Oryza sativa LOC_Os10g06540, Os10g0154000 protein

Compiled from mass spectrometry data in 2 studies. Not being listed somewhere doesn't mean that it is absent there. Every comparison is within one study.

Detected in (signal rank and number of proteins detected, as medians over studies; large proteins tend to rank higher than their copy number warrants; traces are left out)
• shoot [#2100 of 4300 (1 study)]
• shoot (Oryza sativa with Rhizoctonia solani) [#2100 of 4300 (1 study)]

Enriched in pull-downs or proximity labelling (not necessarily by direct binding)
• pull-down from GPX1-overexpressing line vs wild type, in pull-downs from native extracts of 2-week-old rice seedlings: 5.5x (n=3)